# trmt1, tRNA (guanine(26)-N(2))-dimethyltransferase in Danio rerio

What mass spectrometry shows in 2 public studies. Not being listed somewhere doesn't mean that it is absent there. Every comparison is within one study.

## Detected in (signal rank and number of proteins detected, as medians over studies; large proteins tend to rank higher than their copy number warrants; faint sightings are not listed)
- PAC2 cells: #2400 of 6400 (1 study)
- liver: #3500 of 5200 (1 study)

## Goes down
- zebrafish PAC2 embryonic cell line cultured cells; day 14 (stationary phase) vs day 8 (exponential phase): 1.7× (n=4)
- zebrafish PAC2 embryonic cell line cultured cells; day 28 (late stationary phase) vs day 4 (early exponential phase): 2.1× (n=3)
- zebrafish PAC2 embryonic cell line cultured cells; day 18 (early stationary phase) vs day 7 (mid-exponential phase): 1.8× (n=3)